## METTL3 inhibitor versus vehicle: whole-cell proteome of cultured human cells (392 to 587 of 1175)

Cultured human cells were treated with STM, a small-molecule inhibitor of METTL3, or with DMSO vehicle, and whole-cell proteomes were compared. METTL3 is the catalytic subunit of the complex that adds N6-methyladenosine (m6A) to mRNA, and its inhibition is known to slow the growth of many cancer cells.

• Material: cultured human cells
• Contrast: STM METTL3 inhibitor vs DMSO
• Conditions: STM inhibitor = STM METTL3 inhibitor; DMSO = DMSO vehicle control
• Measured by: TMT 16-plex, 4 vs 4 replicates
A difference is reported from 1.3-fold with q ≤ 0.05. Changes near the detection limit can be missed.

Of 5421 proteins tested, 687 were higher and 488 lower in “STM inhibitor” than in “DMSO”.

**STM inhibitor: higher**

| Gene name | Description | Fold | Consistent replicates | q |
| --- | --- | --- | --- | --- |
| IRF9 | Interferon regulatory factor 9 | 1.5x | 4/4 | 0.02 |
| RCN1 | Reticulocalbin-1 | 1.5x | 4/4 | 0.0009 |
| FAM210A | Protein FAM210A | 1.5x | 4/4 | 0.0002 |
| ARL6IP5 | PRA1 family protein 3 | 1.5x | 4/4 | 0.0002 |
| LLGL2 | LLGL scribble cell polarity complex component 2 | 1.5x | 4/4 | 0.0001 |
| FKBP9 | Peptidyl-prolyl cis-trans isomerase FKBP9 | 1.5x | 4/4 | 0.0004 |
| LPCAT1 | Lysophosphatidylcholine acyltransferase 1 | 1.5x | 4/4 | 0.0002 |
| M6PR | Cation-dependent mannose-6-phosphate receptor | 1.5x | 4/4 | 0.0002 |
| ACADS | Short-chain specific acyl-CoA dehydrogenase, mitochondrial | 1.5x | 4/4 | 0.0001 |
| HSPA5 | Endoplasmic reticulum chaperone BiP | 1.5x | 4/4 | 0.0005 |
| HLA-C | HLA class I histocompatibility antigen, C alpha chain | 1.5x | 4/4 | 0.0003 |
| SREBF1 | Sterol regulatory element-binding protein 1 | 1.5x | 4/4 | 0.0005 |
| SCAMP3 | Secretory carrier-associated membrane protein 3 | 1.5x | 4/4 | 0.0002 |
| PLSCR4 | Phospholipid scramblase 4 | 1.5x | 4/4 | 0.01 |
| PRXL2A | Peroxiredoxin-like 2A | 1.5x | 4/4 | 0.0007 |
| FASTKD5 | FAST kinase domain-containing protein 5, mitochondrial | 1.5x | 4/4 | 0.0002 |
| TXNDC12 | Thioredoxin domain-containing protein 12 | 1.5x | 4/4 | 0.0008 |
| SLC67A1 | Solute carrier family 67 member A1 | 1.5x | 4/4 | 4e-05 |
| LAMP2 | Lysosome-associated membrane glycoprotein 2 | 1.5x | 4/4 | 0.002 |
| APOL3 | Apolipoprotein L3 | 1.5x | 4/4 | 9e-05 |
| THEM6 | Protein THEM6 | 1.5x | 4/4 | 0.0002 |
| TOR1A | Torsin-1A | 1.5x | 4/4 | 0.0008 |
| FDXR | NADPH:adrenodoxin oxidoreductase, mitochondrial | 1.5x | 4/4 | 0.0004 |
| GALNT3 | Polypeptide N-acetylgalactosaminyltransferase 3 | 1.5x | 4/4 | 0.0001 |
| CD276 | CD276 antigen | 1.5x | 4/4 | 0.002 |
| PODXL | Podocalyxin | 1.5x | 4/4 | 0.001 |
| SLC12A6 | Solute carrier family 12 member 6 | 1.5x | 4/4 | 0.0001 |
| HLA-H | Putative HLA class I histocompatibility antigen, alpha chain H | 1.5x | 4/4 | 0.0004 |
| MTFMT | Methionyl-tRNA formyltransferase, mitochondrial | 1.5x | 4/4 | 0.001 |
| ATP7A | Copper-transporting ATPase 1 | 1.5x | 4/4 | 0.0002 |
| LMAN2 | Vesicular integral-membrane protein VIP36 | 1.5x | 4/4 | 0.0004 |
| CHMP4A | Charged multivesicular body protein 4a | 1.5x | 4/4 | 0.001 |
| CCPG1 | Cell cycle progression protein 1 | 1.5x | 4/4 | 9e-05 |
| REEP5 | Receptor expression-enhancing protein 5 | 1.5x | 4/4 | 0.0005 |
| ESAM | Endothelial cell-selective adhesion molecule | 1.5x | 4/4 | 0.001 |
| ACO2 | Aconitate hydratase, mitochondrial | 1.5x | 4/4 | 0.001 |
| ITGB2 | Integrin beta-2 | 1.5x | 4/4 | 0.003 |
| HLA-B | HLA class I histocompatibility antigen, B alpha chain | 1.5x | 4/4 | 0.0003 |
| SCAMP1 | Secretory carrier-associated membrane protein 1 | 1.5x | 4/4 | 0.0002 |
| COA3 | Cytochrome c oxidase assembly factor 3 homolog, mitochondrial | 1.5x | 4/4 | 0.002 |
| IBA57 | Iron-sulfur cluster assembly factor IBA57, mitochondrial | 1.5x | 4/4 | 0.0005 |
| TGFBR2 | TGF-beta receptor type-2 | 1.5x | 4/4 | 0.0002 |
| COA6 | Cytochrome c oxidase assembly factor 6 homolog | 1.5x | 4/4 | 0.0007 |
| SCARB2 | Lysosome membrane protein 2 | 1.5x | 4/4 | 0.0003 |
| PNKD | Probable thioesterase PNKD | 1.5x | 4/4 | 0.0008 |
| SLC25A46 | Mitochondrial outer membrane protein SLC25A46 | 1.5x | 4/4 | 0.0002 |
| ADGRE5 | Adhesion G protein-coupled receptor E5 | 1.5x | 4/4 | 0.001 |
| MMAB | Corrinoid adenosyltransferase MMAB | 1.5x | 4/4 | 0.001 |
| P3H2 | Prolyl 3-hydroxylase 2 | 1.5x | 4/4 | 0.0001 |
| NIN | Ninein | 1.5x | 4/4 | 0.0009 |
| GALNT12 | Polypeptide N-acetylgalactosaminyltransferase 12 | 1.5x | 4/4 | 0.0003 |
| OXSM | 3-oxoacyl-[acyl-carrier-protein] synthase, mitochondrial | 1.5x | 4/4 | 0.002 |
| MPST | 3-mercaptopyruvate sulfurtransferase | 1.5x | 4/4 | 0.0001 |
| RMDN2 | Regulator of microtubule dynamics protein 2 | 1.5x | 4/4 | 0.002 |
| ABHD6 | Monoacylglycerol lipase ABHD6 | 1.5x | 4/4 | 0.004 |
| CKAP4 | Cytoskeleton-associated protein 4 | 1.5x | 4/4 | 0.001 |
| MAN1B1 | Endoplasmic reticulum mannosyl-oligosaccharide 1,2-alpha-mannosidase | 1.5x | 4/4 | 0.0003 |
| NDFIP2 | NEDD4 family-interacting protein 2 | 1.5x | 4/4 | 0.001 |
| CD99L2 | CD99 antigen-like protein 2 | 1.5x | 4/4 | 0.001 |
| DHCR7 | 7-dehydrocholesterol reductase | 1.5x | 4/4 | 0.0001 |
| P3H1 | Prolyl 3-hydroxylase 1 | 1.5x | 4/4 | 0.0001 |
| ITM2B | Integral membrane protein 2B | 1.5x | 4/4 | 0.0002 |
| COA7 | Cytochrome c oxidase assembly factor 7 | 1.5x | 4/4 | 0.0004 |
| TMEM109 | Voltage-gated monoatomic cation channel TMEM109 | 1.5x | 4/4 | 0.001 |
| HSP90B1 | Endoplasmin | 1.5x | 4/4 | 0.001 |
| PLXDC2 | Plexin domain-containing protein 2 | 1.5x | 4/4 | 0.0005 |
| SERPINH1 | Serpin H1 | 1.5x | 4/4 | 0.0006 |
| SGSH | N-sulphoglucosamine sulphohydrolase | 1.5x | 4/4 | 0.0004 |
| STX7 | Syntaxin-7 | 1.5x | 4/4 | 0.0004 |
| NPC2 | NPC intracellular cholesterol transporter 2 | 1.5x | 4/4 | 0.0009 |
| P3H4 | Endoplasmic reticulum protein SC65 | 1.5x | 4/4 | 0.0006 |
| ISG15 | Ubiquitin-like protein ISG15 | 1.5x | 4/4 | 8e-05 |
| TMX3 | Protein disulfide-isomerase TMX3 | 1.5x | 4/4 | 0.001 |
| FDX1 | Adrenodoxin, mitochondrial | 1.5x | 4/4 | 0.0008 |
| RND3 | Rho-related GTP-binding protein RhoE | 1.5x | 4/4 | 0.02 |
| B4GAT1 | Beta-1,4-glucuronyltransferase 1 | 1.5x | 4/4 | 0.0002 |
| COLGALT2 | Procollagen galactosyltransferase 2 | 1.5x | 4/4 | 0.0002 |
| PSG9 | Pregnancy-specific beta-1-glycoprotein 9 | 1.5x | 4/4 | 0.001 |
| LAMP1 | Lysosome-associated membrane glycoprotein 1 | 1.5x | 4/4 | 0.002 |
| GOLGB1 | Golgin subfamily B member 1 | 1.5x | 4/4 | 0.0005 |
| XXYLT1 | Xyloside xylosyltransferase 1 | 1.5x | 4/4 | 0.0002 |
| SUOX | Sulfite oxidase, mitochondrial | 1.5x | 4/4 | 0.0009 |
| TSPAN31 | Tetraspanin-31 | 1.5x | 4/4 | 0.003 |
| H1-10 | Histone H1.10 | 1.5x | 4/4 | 0.0003 |
| VAMP8 | Vesicle-associated membrane protein 8 | 1.5x | 4/4 | 0.0003 |
| CNP | 2',3'-cyclic-nucleotide 3'-phosphodiesterase | 1.5x | 4/4 | 0.0007 |
| OAT | Ornithine aminotransferase, mitochondrial | 1.5x | 4/4 | 0.0006 |
| ALG2 | Alpha-1,3/1,6-mannosyltransferase ALG2 | 1.5x | 4/4 | 0.0001 |
| MUC5B | Mucin-5B | 1.5x | 4/4 | 0.0001 |
| NUDT19 | Acyl-coenzyme A diphosphatase NUDT19 | 1.5x | 4/4 | 0.0003 |
| SERINC1 | Serine incorporator 1 | 1.5x | 4/4 | 0.0001 |
| CD58 | Lymphocyte function-associated antigen 3 | 1.5x | 4/4 | 0.001 |
| CGRRF1 | Cell growth regulator with RING finger domain protein 1 | 1.5x | 4/4 | 0.003 |
| GOLM2 | Protein GOLM2 | 1.5x | 4/4 | 0.001 |
| HYOU1 | Hypoxia up-regulated protein 1 | 1.5x | 4/4 | 0.001 |
| ENPP4 | Bis(5'-adenosyl)-triphosphatase ENPP4 | 1.5x | 4/4 | 0.001 |
| GNA13 | Guanine nucleotide-binding protein subunit alpha-13 | 1.5x | 4/4 | 0.0002 |
| ATP2C1 | Calcium-transporting ATPase type 2C member 1 | 1.5x | 4/4 | 0.0002 |

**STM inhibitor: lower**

| Gene name | Protein name | Fold | Consistent replicates | q |
| --- | --- | --- | --- | --- |
| HDDC3 | Guanosine-3',5'-bis(diphosphate) 3'-pyrophosphohydrolase MESH1 | 1.4x | 4/4 | 0.01 |
| PSMB1 | Proteasome subunit beta type-1 | 1.4x | 4/4 | 0.002 |
| PSME3 | Proteasome activator complex subunit 3 | 1.4x | 4/4 | 0.0009 |
| NOC4L | Nucleolar complex protein 4 homolog | 1.4x | 4/4 | 0.002 |
| DUT | Deoxyuridine 5'-triphosphate nucleotidohydrolase, mitochondrial | 1.4x | 4/4 | 0.004 |
| PPIA | Peptidyl-prolyl cis-trans isomerase A | 1.4x | 4/4 | 0.003 |
| PAPSS1 | Bifunctional 3'-phosphoadenosine 5'-phosphosulfate synthase 1 | 1.4x | 4/4 | 0.005 |
| IMPDH2 | Inosine-5'-monophosphate dehydrogenase 2 | 1.4x | 4/4 | 0.0006 |
| FKBP4 | Peptidyl-prolyl cis-trans isomerase FKBP4 | 1.4x | 4/4 | 0.001 |
| RPS27 | Small ribosomal subunit protein eS27 | 1.4x | 4/4 | 0.001 |
| BIN1 | Myc box-dependent-interacting protein 1 | 1.4x | 4/4 | 0.0002 |
| ZNF330 | Zinc finger protein 330 | 1.4x | 4/4 | 0.002 |
| MAP3K3 | Mitogen-activated protein kinase kinase kinase 3 | 1.4x | 4/4 | 0.007 |
| ANP32B | Acidic leucine-rich nuclear phosphoprotein 32 family member B | 1.4x | 4/4 | 0.004 |
| HSP90AA1 | Heat shock protein HSP 90-alpha | 1.4x | 4/4 | 0.002 |
| TOMM34 | Mitochondrial import receptor subunit TOM34 | 1.4x | 4/4 | 0.0006 |
| LIMD2 | LIM domain-containing protein 2 | 1.4x | 4/4 | 0.01 |
| GAPDH | Glyceraldehyde-3-phosphate dehydrogenase | 1.4x | 4/4 | 0.005 |
| ITPA | Inosine triphosphate pyrophosphatase | 1.4x | 4/4 | 0.002 |
| PPM1F | Protein phosphatase 1F | 1.4x | 4/4 | 0.0008 |
| ASCC1 | Activating signal cointegrator 1 complex subunit 1 | 1.4x | 4/4 | 0.005 |
| ARL2BP | ADP-ribosylation factor-like protein 2-binding protein | 1.4x | 4/4 | 0.04 |
| RPS27L | Ribosomal protein eS27-like | 1.4x | 4/4 | 0.001 |
| RPP30 | Ribonuclease P protein subunit p30 | 1.4x | 4/4 | 0.0009 |
| EEF1G | Elongation factor 1-gamma | 1.4x | 4/4 | 0.002 |
| RPS25 | Small ribosomal subunit protein eS25 | 1.4x | 4/4 | 0.001 |
| UTP14A | U3 small nucleolar RNA-associated protein 14 homolog A | 1.4x | 4/4 | 0.002 |
| AK6 | Adenylate kinase isoenzyme 6 | 1.4x | 4/4 | 0.001 |
| UBE2R2 | Ubiquitin-conjugating enzyme E2 R2 | 1.4x | 4/4 | 0.01 |
| ILK | Scaffold protein ILK | 1.4x | 4/4 | 0.0004 |
| RPS19 | Small ribosomal subunit protein eS19 | 1.4x | 4/4 | 0.002 |
| PRDX2 | Peroxiredoxin-2 | 1.4x | 4/4 | 0.005 |
| TOP2B | DNA topoisomerase 2-beta | 1.4x | 4/4 | 0.005 |
| MALT1 | Mucosa-associated lymphoid tissue lymphoma translocation protein 1 | 1.4x | 4/4 | 0.004 |
| DDX18 | ATP-dependent RNA helicase DDX18 | 1.4x | 4/4 | 0.02 |
| APIP | Methylthioribulose-1-phosphate dehydratase | 1.4x | 4/4 | 0.001 |
| RPS18 | Small ribosomal subunit protein uS13 | 1.4x | 4/4 | 0.001 |
| CMPK1 | UMP-CMP kinase | 1.4x | 4/4 | 0.001 |
| PSMB7 | Proteasome subunit beta type-7 | 1.4x | 4/4 | 0.0008 |
| ENO1 | Alpha-enolase | 1.4x | 4/4 | 0.004 |
| RPL36A | Large ribosomal subunit protein eL42 | 1.4x | 4/4 | 0.002 |
| PDGFRB | Platelet-derived growth factor receptor beta | 1.4x | 4/4 | 0.001 |
| PHIP | PH-interacting protein | 1.4x | 4/4 | 0.002 |
| H3-7 | Histone H3-7 | 1.4x | 4/4 | 0.006 |
| CMTR1 | Cap-specific mRNA (nucleoside-2'-O-)-methyltransferase 1 | 1.4x | 4/4 | 0.002 |
| HINT1 | Adenosine 5'-monophosphoramidase HINT1 | 1.4x | 4/4 | 0.002 |
| DPH5 | Diphthine methyl ester synthase | 1.4x | 4/4 | 0.004 |
| TPT1 | Translationally-controlled tumor protein | 1.4x | 4/4 | 0.002 |
| GTF3C1 | General transcription factor 3C polypeptide 1 | 1.4x | 4/4 | 0.008 |
| PTPA | Serine/threonine-protein phosphatase 2A activator | 1.4x | 4/4 | 0.002 |
| CCT6A | T-complex protein 1 subunit zeta | 1.4x | 4/4 | 0.003 |
| TUBB1 | Tubulin beta-1 chain | 1.4x | 4/4 | 0.003 |
| XRCC5 | X-ray repair cross-complementing protein 5 | 1.4x | 4/4 | 0.001 |
| UBE4B | Ubiquitin conjugation factor E4 B | 1.4x | 4/4 | 0.002 |
| RPS16 | Small ribosomal subunit protein uS9 | 1.4x | 4/4 | 0.002 |
| FNTA | Protein farnesyltransferase/geranylgeranyltransferase type-1 subunit alpha | 1.4x | 4/4 | 0.004 |
| POLE4 | DNA polymerase epsilon subunit 4 | 1.4x | 4/4 | 0.02 |
| TUBA4A | Tubulin alpha-4A chain | 1.4x | 4/4 | 0.003 |
| RRP1 | Ribosomal RNA processing protein 1 homolog A | 1.4x | 4/4 | 0.005 |
| VBP1 | Prefoldin subunit 3 | 1.4x | 4/4 | 0.002 |
| ZNF516 | Zinc finger protein 516 | 1.4x | 4/4 | 0.0004 |
| NUDCD1 | NudC domain-containing protein 1 | 1.4x | 4/4 | 0.002 |
| EXOSC7 | Exosome complex component RRP42 | 1.4x | 4/4 | 0.0007 |
| EIF4B | Eukaryotic translation initiation factor 4B | 1.4x | 4/4 | 0.0002 |
| HSP90AB3P | Putative heat shock protein HSP 90-beta-3 | 1.4x | 4/4 | 0.003 |
| NMD3 | 60S ribosomal export protein NMD3 | 1.4x | 4/4 | 0.001 |
| RPS23 | Small ribosomal subunit protein uS12 | 1.4x | 4/4 | 0.003 |
| AGAP3 | Arf-GAP with GTPase, ANK repeat and PH domain-containing protein 3 | 1.4x | 4/4 | 0.02 |
| NIFK | MKI67 FHA domain-interacting nucleolar phosphoprotein | 1.4x | 4/4 | 0.005 |
| MAP2K1 | Dual specificity mitogen-activated protein kinase kinase 1 | 1.4x | 4/4 | 0.0009 |
| ALDOC | Fructose-bisphosphate aldolase C | 1.4x | 4/4 | 0.005 |
| RPS15 | Small ribosomal subunit protein uS19 | 1.4x | 4/4 | 0.007 |
| PRDX6 | Peroxiredoxin-6 | 1.4x | 4/4 | 0.002 |
| PGGT1B | Geranylgeranyl transferase type-1 subunit beta | 1.4x | 4/4 | 0.03 |
| NAA10 | N-alpha-acetyltransferase 10 | 1.4x | 4/4 | 0.001 |
| PPIL1 | Peptidyl-prolyl cis-trans isomerase-like 1 | 1.4x | 4/4 | 0.0007 |
| DDB2 | DNA damage-binding protein 2 | 1.4x | 4/4 | 0.02 |
| TUBB3 | Tubulin beta-3 chain | 1.4x | 4/4 | 0.003 |
| TTC38 | Tetratricopeptide repeat protein 38 | 1.4x | 4/4 | 0.002 |
| EDF1 | Endothelial differentiation-related factor 1 | 1.4x | 4/4 | 0.003 |
| RALGAPA1 | Ral GTPase-activating protein subunit alpha-1 | 1.4x | 4/4 | 0.001 |
| H2AZ1 | Histone H2A.Z | 1.4x | 4/4 | 0.005 |
| TUBB6 | Tubulin beta-6 chain | 1.4x | 4/4 | 0.004 |
| SRM | Spermidine synthase | 1.4x | 4/4 | 0.001 |
| GMPS | GMP synthase [glutamine-hydrolyzing] | 1.4x | 4/4 | 0.002 |
| EIF3I | Eukaryotic translation initiation factor 3 subunit I | 1.4x | 4/4 | 0.001 |
| RTF2 | Replication termination factor 2 | 1.4x | 4/4 | 0.0007 |
| LUC7L2 | Putative RNA-binding protein Luc7-like 2 | 1.4x | 4/4 | 0.007 |
| RPS28 | Small ribosomal subunit protein eS28 | 1.4x | 4/4 | 0.001 |
| GMPPB | Mannose-1-phosphate guanylyltransferase catalytic subunit beta | 1.4x | 4/4 | 0.0005 |
| PDXK | Pyridoxal kinase | 1.4x | 4/4 | 0.01 |
| MAD2L1 | Mitotic spindle assembly checkpoint protein MAD2A | 1.4x | 4/4 | 0.0008 |
| BRAP | BRCA1-associated protein | 1.4x | 4/4 | 0.004 |
| HDGF | Hepatoma-derived growth factor | 1.4x | 4/4 | 0.001 |
| EIF3G | Eukaryotic translation initiation factor 3 subunit G | 1.4x | 4/4 | 0.0006 |
| RSRC2 | Arginine/serine-rich coiled-coil protein 2 | 1.4x | 4/4 | 0.02 |
| ABR | Active breakpoint cluster region-related protein | 1.4x | 4/4 | 0.003 |
| VARS1 | Valine--tRNA ligase | 1.4x | 4/4 | 0.001 |